Proteins in conditioned medium of the human NSCLC cell line H2228 [1-221 of 1330]

Medium conditioned by the non-small cell lung cancer line H2228 was collected to profile the proteins the cells release. H2228 had intermediate sensitivity to cisplatin (IC50 about 3.5 µM). Cisplatin kills cells by forming crosslinks in DNA.

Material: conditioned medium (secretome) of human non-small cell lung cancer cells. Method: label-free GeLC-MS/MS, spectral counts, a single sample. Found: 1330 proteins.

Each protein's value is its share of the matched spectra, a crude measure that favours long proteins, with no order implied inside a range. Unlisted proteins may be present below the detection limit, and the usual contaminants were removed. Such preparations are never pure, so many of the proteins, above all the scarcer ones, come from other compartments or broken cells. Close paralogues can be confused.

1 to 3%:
AHNAK (Neuroblast differentiation-associated protein AHNAK): annotated in: nucleus; C3 (Complement C3): annotated in: secreted and cell surface; FLNA (Filamin-A): annotated in: cytoplasm and cell cortex; FLNB (Filamin-B): annotated in: cytoplasm and cell cortex; PLEC (Plectin): annotated in: cytoplasm and cytoskeleton.

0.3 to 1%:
ACTG1 (Actin, cytoplasmic 2): annotated in: cytoplasm and cytoskeleton; ACTN1 (Alpha-actinin-1): annotated in: cytoplasm and cytoskeleton; AGRN (Agrin): annotated in: secreted and extracellular space; CCN2 (CCN family member 2): annotated in: secreted and extracellular space; CD109 (CD109 antigen): annotated in: cell membrane; CLTC (Clathrin heavy chain 1): annotated in: cytoplasmic vesicle membrane and membrane; COL1A1 (Collagen alpha-1(I) chain): annotated in: secreted and extracellular space; CTSD (Cathepsin D): annotated in: lysosome and melanosome; DYNC1H1 (Cytoplasmic dynein 1 heavy chain 1): annotated in: cytoplasm and cytoskeleton; EEF1A1 (Elongation factor 1-alpha 1): annotated in: cytoplasm and nucleus; EEF2 (Elongation factor 2): annotated in: cytoplasm and nucleus; ENO1 (Alpha-enolase): annotated in: cytoplasm and cell membrane; FASN (Fatty acid synthase): annotated in: cytoplasm and melanosome; FAT1 (Protocadherin Fat 1): annotated in: cell membrane and nucleus; FBN1 (Fibrillin-1): annotated in: secreted and extracellular space; FN1 (Fibronectin): annotated in: secreted and extracellular space; GAPDH (Glyceraldehyde-3-phosphate dehydrogenase): annotated in: cytoplasm and cytosol; HNRNPA1 (Heterogeneous nuclear ribonucleoprotein A1): annotated in: nucleus and cytoplasm; HNRNPA2B1 (Heterogeneous nuclear ribonucleoproteins A2/B1): annotated in: nucleus and nucleoplasm; HSP90AA1 (Heat shock protein HSP 90-alpha): annotated in: nucleus and cytoplasm; HSPA8 (Heat shock cognate 71 kDa protein): annotated in: cytoplasm and melanosome; HSPG2 (Basement membrane-specific heparan sulfate proteoglycan core protein): annotated in: secreted and extracellular space; IQGAP1 (Ras GTPase-activating-like protein IQGAP1): annotated in: cell membrane and nucleus; KRT19 (Keratin, type I cytoskeletal 19); KRT8 (Keratin, type II cytoskeletal 8): annotated in: cytoplasm and nucleus; LAMA5 (Laminin subunit alpha-5): annotated in: secreted and extracellular space; LAMB3 (Laminin subunit beta-3): annotated in: secreted and extracellular space; LAMC1 (Laminin subunit gamma-1): annotated in: secreted and extracellular space; LAMC2 (Laminin subunit gamma-2): annotated in: secreted and extracellular space.
LDHA (L-lactate dehydrogenase A chain): annotated in: cytoplasm; LMNA (Prelamin-A/C): annotated in: nucleus and nucleoplasm; MSN (Moesin): annotated in: cell membrane and cytoplasm; PKM (Pyruvate kinase PKM): annotated in: cytoplasm and nucleus; PLAT (Tissue-type plasminogen activator): annotated in: secreted and extracellular space; RPS27A (Ubiquitin-ribosomal protein eS31 fusion protein): annotated in: cytoplasm and nucleus; SPTAN1 (Spectrin alpha chain, non-erythrocytic 1): annotated in: cytoplasm and cytoskeleton; SPTBN1 (Spectrin beta chain, non-erythrocytic 1): annotated in: cytoplasm and cytoskeleton; TGFBI (Transforming growth factor-beta-induced protein ig-h3): annotated in: secreted and extracellular space; THBS1 (Thrombospondin-1): annotated in: secreted and cell surface; TLN1 (Talin-1): annotated in: cell projection and ruffle membrane; TUBA1B (Tubulin alpha-1B chain): annotated in: cytoplasm and cytoskeleton; TUBB4B (Tubulin beta-4B chain): annotated in: cytoplasm and cytoskeleton; VCL (Vinculin): annotated in: cell membrane and cell junction; VIM (Vimentin): annotated in: cytoplasm and cytoskeleton.

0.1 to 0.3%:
AARS1 (Alanine--tRNA ligase, cytoplasmic): annotated in: cytoplasm and nucleus; ACLY (ATP-citrate synthase): annotated in: cytoplasm and cytosol; ACTN4 (Alpha-actinin-4): annotated in: nucleus and cytoplasm; AKR1B1 (Aldo-keto reductase family 1 member B1): annotated in: cytoplasm; AKR1B10 (Aldo-keto reductase family 1 member B10): annotated in: lysosome and secreted; AKR1C1 (Aldo-keto reductase family 1 member C1): annotated in: cytoplasm and cytosol; AKR1C3 (Aldo-keto reductase family 1 member C3): annotated in: cytoplasm; ALDH3A1 (Aldehyde dehydrogenase, dimeric NADP-preferring): annotated in: cytoplasm; ALDOA (Fructose-bisphosphate aldolase A): annotated in: cytoplasm and myofibril; ALPP (Alkaline phosphatase, placental type): annotated in: cell membrane; ANPEP (Aminopeptidase N): annotated in: cell membrane; ANXA1 (Annexin A1): annotated in: nucleus and cytoplasm; ANXA2 (Annexin A2): annotated in: secreted and extracellular space; APLP2 (Amyloid beta precursor like protein 2): annotated in: cell membrane and nucleus; APP (Amyloid-beta precursor protein): annotated in: cell membrane and membrane; ARCN1 (Coatomer subunit delta): annotated in: cytoplasm and Golgi; ATIC (Bifunctional purine biosynthesis protein ATIC): annotated in: cytoplasm and cytosol; C1R (Complement C1r subcomponent): annotated in: secreted and cell surface; C1S (Complement C1s subcomponent): annotated in: secreted and cell surface; CAB39 (Calcium-binding protein 39): annotated in: cytoplasm; CACYBP (Calcyclin-binding protein): annotated in: nucleus and cytoplasm; CAND1 (Cullin-associated NEDD8-dissociated protein 1): annotated in: cytoplasm and nucleus; CAP1 (Adenylyl cyclase-associated protein 1): annotated in: cell membrane; CCT2 (T-complex protein 1 subunit beta): annotated in: cytoplasm.
CCT3 (T-complex protein 1 subunit gamma): annotated in: cytoplasm; CCT5 (T-complex protein 1 subunit epsilon): annotated in: cytoplasm and cytoskeleton; CCT8 (T-complex protein 1 subunit theta): annotated in: cytoplasm and cytoskeleton; CFH (Complement factor H): annotated in: secreted; CFL1 (Cofilin-1): annotated in: nucleus and cytoplasm; CLSTN1 (Calsyntenin-1): annotated in: postsynaptic cell membrane and endoplasmic reticulum; CLU (Clusterin): annotated in: secreted and cytoplasm; CNDP2 (Cytosolic non-specific dipeptidase): annotated in: cytoplasm; COL12A1 (Collagen alpha-1(XII) chain): annotated in: secreted and extracellular space; COL5A1 (Collagen alpha-1(V) chain): annotated in: secreted and extracellular space; COL6A1 (Collagen alpha-1(VI) chain): annotated in: secreted and extracellular space; COL6A3 (Collagen alpha-3(VI) chain): annotated in: secreted and extracellular space; CORO1C (Coronin-1C): annotated in: cell membrane and cell projection; CP (Ceruloplasmin): annotated in: secreted; CPE (Carboxypeptidase E): annotated in: cytoplasmic vesicle and secretory vesicle; CSPG4 (Chondroitin sulfate proteoglycan 4): annotated in: cell membrane and apical cell membrane; CTSC (Dipeptidyl peptidase 1): annotated in: lysosome; DDB1 (DNA damage-binding protein 1): annotated in: cytoplasm and nucleus; DKK1 (Dickkopf-related protein 1): annotated in: secreted; EEF1G (Elongation factor 1-gamma); EFEMP1 (EGF-containing fibulin-like extracellular matrix protein 1): annotated in: secreted and extracellular space; EIF4A1 (Eukaryotic initiation factor 4A-I): annotated in: cytoplasm and perinuclear region; ERAP1 (Endoplasmic reticulum aminopeptidase 1): annotated in: endoplasmic reticulum; ERAP2 (Endoplasmic reticulum aminopeptidase 2): annotated in: endoplasmic reticulum.
EZR (Ezrin): annotated in: apical cell membrane and cell projection; FKBP4 (Peptidyl-prolyl cis-trans isomerase FKBP4): annotated in: cytoplasm and cytosol; FKBP5 (Peptidyl-prolyl cis-trans isomerase FKBP5): annotated in: cytoplasm and nucleus; FRAS1 (Extracellular matrix organizing protein FRAS1): annotated in: cell membrane; FSCN1 (Fascin): annotated in: cytoplasm and cytosol; FSTL1 (Follistatin-related protein 1): annotated in: secreted; FTH1 (Ferritin heavy chain): annotated in: cytoplasm and lysosome; FTL (Ferritin light chain): annotated in: cytoplasmic vesicle and autophagosome; G6PD (Glucose-6-phosphate 1-dehydrogenase): annotated in: cytoplasm and cytosol; GDI2 (Rab GDP dissociation inhibitor beta): annotated in: cytoplasm and membrane; GGH (Gamma-glutamyl hydrolase): annotated in: secreted and extracellular space; GOLM1 (Golgi membrane protein 1): annotated in: Golgi; GPC1 (Glypican-1): annotated in: cell membrane and endosome; GPI (Glucose-6-phosphate isomerase): annotated in: cytoplasm and secreted; GRN (Progranulin): annotated in: secreted and lysosome; GSN (Gelsolin): annotated in: cytoplasm and cytoskeleton; HEXB (Beta-hexosaminidase subunit beta): annotated in: lysosome and cytoplasmic vesicle; HLA-A (HLA class I histocompatibility antigen, A alpha chain): annotated in: cell membrane and endoplasmic reticulum; HMGB2 (High mobility group protein B2): annotated in: nucleus and chromosome; HNRNPC (Heterogeneous nuclear ribonucleoproteins C1/C2): annotated in: nucleus; HNRNPD (Heterogeneous nuclear ribonucleoprotein D0): annotated in: nucleus and cytoplasm; HNRNPH1 (Heterogeneous nuclear ribonucleoprotein H): annotated in: nucleus and nucleoplasm; HNRNPK (Heterogeneous nuclear ribonucleoprotein K): annotated in: cytoplasm and nucleus; HSP90AB1 (Heat shock protein HSP 90-beta): annotated in: cytoplasm and melanosome.
HSP90B1 (Endoplasmin): annotated in: endoplasmic reticulum and sarcoplasmic reticulum lumen; HSPA1B (Heat shock 70 kDa protein 1B): annotated in: cytoplasm and cytoskeleton; HSPA4 (Heat shock 70 kDa protein 4): annotated in: cytoplasm; HSPA5 (Endoplasmic reticulum chaperone BiP): annotated in: endoplasmic reticulum and melanosome; HSPH1 (Heat shock protein 105 kDa): annotated in: cytoplasm; HUWE1 (E3 ubiquitin-protein ligase HUWE1): annotated in: cytoplasm and nucleus; IARS1 (Isoleucine--tRNA ligase, cytoplasmic): annotated in: cytoplasm and cytosol; IGF2R (Cation-independent mannose-6-phosphate receptor): annotated in: Golgi and endosome membrane; IGFBP3 (Insulin-like growth factor-binding protein 3): annotated in: secreted and nucleus; IGFBP7 (Insulin-like growth factor-binding protein 7): annotated in: secreted; ILF3 (Interleukin enhancer-binding factor 3): annotated in: nucleus and nucleolus; IPO5 (Importin-5): annotated in: cytoplasm and nucleus; KARS1 (Lysine--tRNA ligase): annotated in: cytoplasm and cytosol; KRT18 (Keratin, type I cytoskeletal 18): annotated in: nucleus and cytoplasm; KRT7 (KRT7 protein); KTN1 (Kinectin): annotated in: endoplasmic reticulum; LAMA3 (Laminin subunit alpha-3): annotated in: secreted and extracellular space; LAMA4 (Laminin subunit alpha-4): annotated in: secreted and extracellular space; LAMB1 (Laminin subunit beta-1): annotated in: secreted and extracellular space; LAMB2 (Laminin subunit beta-2): annotated in: secreted and extracellular space; LASP1 (LIM and SH3 domain protein 1): annotated in: cytoplasm and cell cortex; LDHB (L-lactate dehydrogenase B chain): annotated in: cytoplasm and mitochondrion; LGALS3 (Galectin-3): annotated in: cytoplasm and nucleus; LGALS3BP (Galectin-3-binding protein): annotated in: secreted and extracellular space.
LOXL2 (Lysyl oxidase homolog 2): annotated in: secreted and extracellular space; LTA4H (Leukotriene A-4 hydrolase): annotated in: cytoplasm; LTBP2 (Latent-transforming growth factor beta-binding protein 2): annotated in: secreted and extracellular space; MAMDC2 (MAM domain-containing protein 2): annotated in: secreted and extracellular space; MAN2A1 (Alpha-mannosidase 2): annotated in: Golgi; MAP1B (Microtubule-associated protein 1B): annotated in: cytoplasm and cytoskeleton; MET (Hepatocyte growth factor receptor): annotated in: membrane and secreted; MYH9 (Myosin-9): annotated in: cytoplasm and cytoskeleton; NAMPT (Nicotinamide phosphoribosyltransferase): annotated in: nucleus and cytoplasm; NCL (Nucleolin): annotated in: nucleus and nucleolus; NID1 (Nidogen-1): annotated in: secreted and extracellular space; NME2 (Nucleoside diphosphate kinase B): annotated in: cytoplasm and cell projection; NPC2 (NPC intracellular cholesterol transporter 2): annotated in: secreted and endoplasmic reticulum; NPEPPS (Puromycin-sensitive aminopeptidase): annotated in: cytoplasm and cytosol; NPM1 (Nucleophosmin): annotated in: nucleus and nucleolus; NQO1 (NAD(P)H dehydrogenase [quinone] 1): annotated in: cytoplasm and cytosol; P4HB (Protein disulfide-isomerase): annotated in: endoplasmic reticulum and melanosome; PA2G4 (Proliferation-associated protein 2G4): annotated in: cytoplasm and nucleus; PABPC1 (Polyadenylate-binding protein 1): annotated in: cytoplasm and stress granule; PCSK9 (Proprotein convertase subtilisin/kexin type 9): annotated in: cytoplasm and secreted; PDIA3 (Protein disulfide-isomerase A3): annotated in: endoplasmic reticulum and melanosome; PFN1 (Profilin-1): annotated in: cytoplasm and cytoskeleton; PGAM1 (Phosphoglycerate mutase 1); PGD (6-phosphogluconate dehydrogenase, decarboxylating): annotated in: cytoplasm.
PGK1 (Phosphoglycerate kinase 1): annotated in: cytoplasm and cytosol; PLAU (Urokinase-type plasminogen activator): annotated in: secreted; PLIN3 (Perilipin-3): annotated in: lipid droplet and endosome membrane; PLOD1 (Procollagen-lysine,2-oxoglutarate 5-dioxygenase 1): annotated in: rough endoplasmic reticulum membrane; PLS3 (Plastin-3): annotated in: cytoplasm; PNP (Purine nucleoside phosphorylase): annotated in: cytoplasm; PPA1 (Inorganic pyrophosphatase): annotated in: cytoplasm; PPIA (Peptidyl-prolyl cis-trans isomerase A): annotated in: cytoplasm and secreted; PPL (Periplakin): annotated in: cell junction and desmosome; PRDX1 (Peroxiredoxin-1): annotated in: cytoplasm and melanosome; PRDX6 (Peroxiredoxin-6): annotated in: cytoplasm and lysosome; PRKDC (DNA-dependent protein kinase catalytic subunit): annotated in: nucleus and nucleolus; PSAP (Prosaposin): annotated in: lysosome and secreted; PSMA6 (Proteasome subunit alpha type-6): annotated in: cytoplasm and nucleus; PSMA7 (Proteasome subunit alpha type-7): annotated in: cytoplasm and nucleus; PTBP1 (Polypyrimidine tract-binding protein 1): annotated in: nucleus; PTGR1 (Prostaglandin reductase 1): annotated in: cytoplasm; PXDN (Peroxidasin homolog): annotated in: secreted and extracellular space; PYGB (Glycogen phosphorylase, brain form); PYGL (Glycogen phosphorylase, liver form): annotated in: cytoplasm and cytosol; QSOX1 (Sulfhydryl oxidase 1): annotated in: Golgi and secreted; RAN (GTP-binding nuclear protein Ran): annotated in: nucleus and cytoplasm; RBMX (RNA-binding motif protein, X chromosome): annotated in: nucleus; RDX (Radixin): annotated in: cell membrane and cytoplasm.
RNPEP (Aminopeptidase B): annotated in: secreted; RPLP0 (Large ribosomal subunit protein uL10): annotated in: nucleus and cytoplasm; SERBP1 (SERPINE1 mRNA-binding protein 1): annotated in: cytoplasm and nucleus; SERPINA3 (Alpha-1-antichymotrypsin): annotated in: secreted; SERPINH1 (Serpin H1): annotated in: endoplasmic reticulum; SFN (14-3-3 protein sigma): annotated in: cytoplasm and nucleus; SFTPB (Pulmonary surfactant-associated protein B): annotated in: secreted and extracellular space; SPARC (SPARC): annotated in: secreted and extracellular space; STC2 (Stanniocalcin-2): annotated in: secreted; STIP1 (Stress-induced-phosphoprotein 1): annotated in: cytoplasm and nucleus; TAGLN2 (Transgelin-2); TALDO1 (Transaldolase): annotated in: nucleus and cytoplasm; TCP1 (T-complex protein 1 subunit alpha): annotated in: cytoplasm and cytosol; TGFB2 (Transforming growth factor beta-2 proprotein): annotated in: secreted and extracellular space; TGM2 (Protein-glutamine gamma-glutamyltransferase 2): annotated in: cytoplasm and cytosol; TIMP2 (Metalloproteinase inhibitor 2): annotated in: secreted; TKT (Transketolase); TPI1 (Triosephosphate isomerase): annotated in: cytoplasm; TPM3 (Tropomyosin alpha-3 chain): annotated in: cytoplasm and cytoskeleton; TPM4 (Tropomyosin alpha-4 chain): annotated in: cytoplasm and cytoskeleton; TXNRD1 (Thioredoxin reductase 1, cytoplasmic): annotated in: cytoplasm and nucleus; UBA1 (Ubiquitin-like modifier-activating enzyme 1): annotated in: cytoplasm and mitochondrion; UGP2 (UTP--glucose-1-phosphate uridylyltransferase): annotated in: cytoplasm; VCP (Transitional endoplasmic reticulum ATPase): annotated in: cytoplasm and cytosol.
WARS1 (Tryptophan--tRNA ligase, cytoplasmic): annotated in: cytoplasm; WDR1 (WD repeat-containing protein 1): annotated in: cytoplasm and cytoskeleton; YWHAE (14-3-3 protein epsilon): annotated in: nucleus and cytoplasm; YWHAZ (14-3-3 protein zeta/delta): annotated in: cytoplasm and melanosome.

Alongside large cytoskeletal proteins (plectin, filamins, AHNAK, spectrins), the list holds basement-membrane components including the laminin-332 chains gamma-2 and beta-3, plus tissue-type plasminogen activator and complement C3. Keratins 8 and 19 mark the epithelial origin, and pulmonary surfactant protein B fits a lung adenocarcinoma line. Intracellular proteins in conditioned medium partly come from released or lysed cells.